# HEBP1 – Heme-binding protein 1, Felis catus

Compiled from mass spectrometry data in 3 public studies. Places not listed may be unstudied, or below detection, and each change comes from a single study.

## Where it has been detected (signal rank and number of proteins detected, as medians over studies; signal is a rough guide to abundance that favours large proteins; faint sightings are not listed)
- renal medulla	#800 of 2400 (1 study)
- renal cortex	#860 of 2600 (1 study)
- brain	#700 of 1300 (1 study)
- oocytes	#1700 of 3200 (1 study)